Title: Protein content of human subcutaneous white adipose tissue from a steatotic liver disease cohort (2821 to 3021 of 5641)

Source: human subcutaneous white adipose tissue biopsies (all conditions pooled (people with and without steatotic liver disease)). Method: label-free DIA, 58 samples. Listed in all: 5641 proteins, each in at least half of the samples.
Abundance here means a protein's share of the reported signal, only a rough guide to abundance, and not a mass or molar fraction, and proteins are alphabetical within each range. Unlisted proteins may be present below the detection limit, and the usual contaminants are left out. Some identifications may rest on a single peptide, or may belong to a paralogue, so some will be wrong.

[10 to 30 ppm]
ABCE1, ATP-binding cassette sub-family E member 1
ABLIM3, Actin-binding LIM protein 3
ACAD8, Isobutyryl-CoA dehydrogenase, mitochondrial
ADAM10, Disintegrin and metalloproteinase domain-containing protein 10
ADPRH, ADP-ribosylhydrolase ARH1
AGA, N(4)-(beta-N-acetylglucosaminyl)-L-asparaginase
AGL, Glycogen debranching enzyme
AGPS, Alkyldihydroxyacetonephosphate synthase, peroxisomal
AKT1S1, Proline-rich AKT1 substrate 1
ALG2, Alpha-1,3/1,6-mannosyltransferase ALG2
AMDHD2, N-acetylglucosamine-6-phosphate deacetylase
AOX1, Aldehyde oxidase
ARFGAP1, ADP-ribosylation factor GTPase-activating protein 1
ARG1, Arginase-1
ASL, Argininosuccinate lyase
ATL2, Atlastin-2
ATP6V0A1, V-type proton ATPase 116 kDa subunit a 1
BAG2, BAG family molecular chaperone regulator 2
BID, BH3-interacting domain death agonist
BIN2, Bridging integrator 2
BIN3, Bridging integrator 3
C11orf98, Uncharacterized protein C11orf98
C19orf25, UPF0449 protein C19orf25
C1RL, Complement C1r subcomponent-like protein
C8orf82, UPF0598 protein C8orf82
CAB39, Calcium-binding protein 39
CAMK2G, Calcium/calmodulin-dependent protein kinase type II subunit gamma
CBX5, Chromobox protein homolog 5
CCDC9, Coiled-coil domain-containing protein 9
CCDC92, Coiled-coil domain-containing protein 92
CD163L1, Scavenger receptor cysteine-rich type 1 protein M160
CD209, CD209 antigen
CDK5RAP3, CDK5 regulatory subunit-associated protein 3
CHMP2B, Charged multivesicular body protein 2b
CLIC5, Chloride intracellular channel protein 5
CLMN, Calmin
CNOT3, CCR4-NOT transcription complex subunit 3
COMMD7, COMM domain-containing protein 7
COPZ2, Coatomer subunit zeta-2
COX19, Cytochrome c oxidase assembly protein COX19
CPB2, Carboxypeptidase B2
CRP, C-reactive protein
CRTAC1, Cartilage acidic protein 1
CTHRC1, Collagen triple helix repeat-containing protein 1
DHRS7B, Dehydrogenase/reductase SDR family member 7B
DIAPH1, Protein diaphanous homolog 1
DNAJA3, DnaJ homolog subfamily A member 3, mitochondrial
DNAJC9, DnaJ homolog subfamily C member 9
EHBP1L1, EH domain-binding protein 1-like protein 1
EIF4EBP2, Eukaryotic translation initiation factor 4E-binding protein 2
EIF4G2, Eukaryotic translation initiation factor 4 gamma 2
ELMOD2, ELMO domain-containing protein 2
EMC1, ER membrane protein complex subunit 1
EML1, Echinoderm microtubule-associated protein-like 1
EML3, Echinoderm microtubule-associated protein-like 3
ERAP2, Endoplasmic reticulum aminopeptidase 2
EXOC2, Exocyst complex component 2
FAF1, FAS-associated factor 1
FAM107B, Protein FAM107B
FAM120A, Constitutive coactivator of PPAR-gamma-like protein 1
FGL2, Fibroleukin
FHL3, Four and a half LIM domains protein 3
FKBP7, Peptidyl-prolyl cis-trans isomerase FKBP7
GAR1, H/ACA ribonucleoprotein complex subunit 1
GCDH, Glutaryl-CoA dehydrogenase, mitochondrial
GCN1, Stalled ribosome sensor GCN1
GLG1, Golgi apparatus protein 1
GLTP, Glycolipid transfer protein
GMDS, GDP-mannose 4,6 dehydratase
GNL1, Guanine nucleotide-binding protein-like 1
GOLGA2, Golgin subfamily A member 2
GOLGA3, Golgin subfamily A member 3
GRID2, Glutamate receptor ionotropic, delta-2
GRIPAP1, GRIP1-associated protein 1
HACD3, Very-long-chain (3R)-3-hydroxyacyl-CoA dehydratase 3
HDHD3, Haloacid dehalogenase-like hydrolase domain-containing protein 3
HMGN5, High mobility group nucleosome-binding domain-containing protein 5
HOOK3, Protein Hook homolog 3
IBA57, Iron-sulfur cluster assembly factor IBA57, mitochondrial
IFIT1, Antiviral innate immune response effector IFIT1
IGFBP3, Insulin-like growth factor-binding protein 3
IGHV1-18, Immunoglobulin heavy variable 1-18
IKBKG, NF-kappa-B essential modulator
ITPK1, Inositol-tetrakisphosphate 1-kinase
JAGN1, Protein jagunal homolog 1
JAM3, Junctional adhesion molecule C
JCAD, Junctional cadherin 5-associated protein
KPNA6, Importin subunit alpha-7
KRT7, Keratin, type II cytoskeletal 7
L3HYPDH, Trans-3-hydroxy-L-proline dehydratase
LACTB2, Endoribonuclease LACTB2
LILRB5, Leukocyte immunoglobulin-like receptor subfamily B member 5
LSM4, U6 snRNA-associated Sm-like protein LSm4
LYRM7, Complex III assembly factor LYRM7
MACROD1, ADP-ribose glycohydrolase MACROD1
MAGI1, Membrane-associated guanylate kinase, WW and PDZ domain-containing protein 1
MAGT1, Dolichyl-diphosphooligosaccharide--protein glycosyltransferase subunit MAGT1
MAN2B1, Lysosomal alpha-mannosidase
MAP4K4, Mitogen-activated protein kinase kinase kinase kinase 4
MBOAT7, Membrane-bound acylglycerophosphatidylinositol O-acyltransferase MBOAT7
MFF, Mitochondrial fission factor
MME, Neprilysin
MPC2, Mitochondrial pyruvate carrier 2
MPZL1, Myelin protein zero-like protein 1
MRE11, Double-strand break repair protein MRE11
MRPL18, Large ribosomal subunit protein uL18m
MRPL58, Large ribosomal subunit protein mL62
MRPS28, Small ribosomal subunit protein bS1m
MT-ND1, NADH-ubiquinone oxidoreductase chain 1
MYD88, Myeloid differentiation primary response protein MyD88
NADK2, NAD kinase 2, mitochondrial
NAXD, ATP-dependent (S)-NAD(P)H-hydrate dehydratase
NDUFAF3, NADH dehydrogenase [ubiquinone] 1 alpha subcomplex assembly factor 3
NFKB1, Nuclear factor NF-kappa-B p105 subunit
NHP2, H/ACA ribonucleoprotein complex subunit 2
NTRK2, BDNF/NT-3 growth factors receptor
NUBP2, Cytosolic Fe-S cluster assembly factor NUBP2
NUDT9, ADP-ribose pyrophosphatase, mitochondrial
NUP35, Nucleoporin NUP35
NUP93, Nuclear pore complex protein Nup93
OPLAH, 5-oxoprolinase
OS9, Protein OS-9
OSGEP, tRNA N6-adenosine threonylcarbamoyltransferase
PACSIN3, Protein kinase C and casein kinase substrate in neurons protein 3
PBLD, Phenazine biosynthesis-like domain-containing protein
PCK1, Phosphoenolpyruvate carboxykinase, cytosolic [GTP]
PCM1, Pericentriolar material 1 protein
PDGFRB, Platelet-derived growth factor receptor beta
PDLIM2, PDZ and LIM domain protein 2
PHPT1, 14 kDa phosphohistidine phosphatase
PLAC9, Placenta-specific protein 9
PLBD1, Phospholipase B-like 1
PLOD2, Procollagen-lysine,2-oxoglutarate 5-dioxygenase 2
PNPT1, Polyribonucleotide nucleotidyltransferase 1, mitochondrial
POFUT1, GDP-fucose protein O-fucosyltransferase 1
POLR2C, DNA-directed RNA polymerase II subunit RPB3
PPM1G, Protein phosphatase 1G
PPP1R12C, Protein phosphatase 1 regulatory subunit 12C
PRG2, Bone marrow proteoglycan
PRKDC, DNA-dependent protein kinase catalytic subunit
PRRC2C, Protein PRRC2C
PSPC1, Paraspeckle component 1
RAB22A, Ras-related protein Rab-22A
RAB33B, Ras-related protein Rab-33B
RAB8B, Ras-related protein Rab-8B
RABEP1, Rab GTPase-binding effector protein 1
RAD21, Double-strand-break repair protein rad21 homolog
RBM39, RNA-binding protein 39
RCC1, Regulator of chromosome condensation
RILPL1, RILP-like protein 1
RNASE2, Non-secretory ribonuclease
RNF2, E3 ubiquitin-protein ligase RING2
RPA1, Replication protein A 70 kDa DNA-binding subunit
RPRD1B, Regulation of nuclear pre-mRNA domain-containing protein 1B
RPS6KA3, Ribosomal protein S6 kinase alpha-3
RWDD1, RWD domain-containing protein 1
SAP18, Histone deacetylase complex subunit SAP18
SCD, Stearoyl-CoA desaturase
SDR39U1, Epimerase family protein SDR39U1
SEC24C, Protein transport protein Sec24C
SF3B6, Splicing factor 3B subunit 6
SIAE, Sialate O-acetylesterase
SIRPA, Tyrosine-protein phosphatase non-receptor type substrate 1
SLC25A13, Electrogenic aspartate/glutamate antiporter SLC25A13, mitochondrial
SLC38A10, Solute carrier family 38 member 10
SMC3, Structural maintenance of chromosomes protein 3
SNRPB2, U2 small nuclear ribonucleoprotein B''
SP100, Nuclear autoantigen Sp-100
SPARCL1, SPARC-like protein 1
SRP68, Signal recognition particle subunit SRP68
SSRP1, FACT complex subunit SSRP1
STX8, Syntaxin-8
SUMF1, Formylglycine-generating enzyme
SUN2, SUN domain-containing protein 2
SURF1, Surfeit locus protein 1
SYVN1, E3 ubiquitin-protein ligase synoviolin
TACC2, Transforming acidic coiled-coil-containing protein 2
TAPBP, Tapasin
TAPBPL, Tapasin-related protein
TBC1D13, TBC1 domain family member 13
TBC1D5, TBC1 domain family member 5
TBL2, Transducin beta-like protein 2
THTPA, Thiamine-triphosphatase
TIAL1, Nucleolysin TIAR
TIMM10, Mitochondrial import inner membrane translocase subunit Tim10
TMEM14C, Transmembrane protein 14C
TNC, Tenascin
TOM1L1, TOM1-like protein 1
TRA2A, Transformer-2 protein homolog alpha
TRAPPC4, Trafficking protein particle complex subunit 4
TRNT1, CCA tRNA nucleotidyltransferase 1, mitochondrial
TUBB1, Tubulin beta-1 chain
UBA3, NEDD8-activating enzyme E1 catalytic subunit
UCHL5, Ubiquitin carboxyl-terminal hydrolase isozyme L5
USP9X, Ubiquitin carboxyl-terminal hydrolase 9X
VPS26B, Vacuolar protein sorting-associated protein 26B
VPS35L, VPS35 endosomal protein-sorting factor-like
VWA5A, von Willebrand factor A domain-containing protein 5A
WBP11, WW domain-binding protein 11
WDR7, WD repeat-containing protein 7
XPO1, Exportin-1